**ATP1A1 Sodium/potassium-transporting ATPase subunit alpha-1 in Bos taurus [Q08DA1]**

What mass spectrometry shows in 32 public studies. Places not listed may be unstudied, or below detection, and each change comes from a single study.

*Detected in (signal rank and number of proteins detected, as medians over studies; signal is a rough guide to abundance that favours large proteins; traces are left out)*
- kidney; no. 5 of 5200 (1 study)
- blastocyst; no. 28 of 2200 (2 studies, 19 to 38)
- MDBK cells (Bos taurus with Caprine alphaherpesvirus 1); no. 51 of 3100 (1 study)
- rumen epithelium; no. 52 of 3000 (1 study)
- MDBK cells; no. 55 of 3100 (1 study)
- cerebral cortex; no. 40 of 1200 (1 study)
- arcuate nucleus; no. 95 of 4300 (1 study)
- 8-12 cell embryo; no. 58 of 1600 (1 study)
- 4-6 cell embryo; no. 61 of 1600 (1 study)
- anterior pituitary; no. 120 of 3800 (1 study)
- granulosa cells; no. 150 of 4100 (1 study)
- embryo; no. 100 of 1700 (1 study)
- endometrial epithelial cells; no. 170 of 1700 (1 study)
- testis; no. 270 of 4400 (1 study)
- corpus luteum; no. 170 of 1700 (1 study)
- oocytes; no. 130 of 700 (2 studies, 130 to 140)
- sperm; no. 250 of 2500 (1 study)
- myoblasts; no. 360 of 4800 (1 study)
- peripheral blood lymphocytes; no. 350 of 1900 (1 study)
- submandibular gland; no. 860 of 3100 (1 study)
- milk somatic cells; no. 660 of 1500 (1 study)
- liver; no. 460 of 720 (1 study)

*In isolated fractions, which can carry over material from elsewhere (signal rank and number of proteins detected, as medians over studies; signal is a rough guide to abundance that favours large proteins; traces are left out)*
- rod outer segments, membranes; no. 2 of 2900 (1 study)
- BL20 cells, extracellular vesicles (Bos taurus with Theileria annulata); no. 17 of 810 (1 study)
- uterine fluid, extracellular vesicles; no. 58 of 1600 (2 studies, 53 to 62)
- retinal rod outer segment discs, membranes; no. 40 of 380 (1 study)
- liver, membranes; no. 100 of 1000 (1 study)
- heart, mitochondria; no. 210 of 3500 (1 study)
- seminal plasma, extracellular vesicles; no. 200 of 1800 (1 study)
- oviduct, decellularized extracellular matrix; no. 400 of 2500 (1 study)
- blood serum, filter-retained particles; no. 270 of 1100 (1 study)
- ovarian cortex, decellularized extracellular matrix; no. 420 of 1900 (1 study)
- ovarian medulla, decellularized extracellular matrix; no. 500 of 2200 (1 study)
- endometrium, decellularized extracellular matrix; no. 530 of 1900 (1 study)

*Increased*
- blastocyst vs 8-12 cell stage — pools of 4 in vivo-developed embryos from Holstein donor cows — 3.6-fold (n=4)

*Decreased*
- estrous cycle day 8-12 vs day 5-7 — corpus luteum of German Fleckvieh dairy cows — 2.2-fold (n=8)

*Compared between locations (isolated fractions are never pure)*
- outer cortex region 1 vs outer cortex region 2 — insoluble fraction of lens cortex fiber cells from bovine lenses — 23-fold higher (n=4)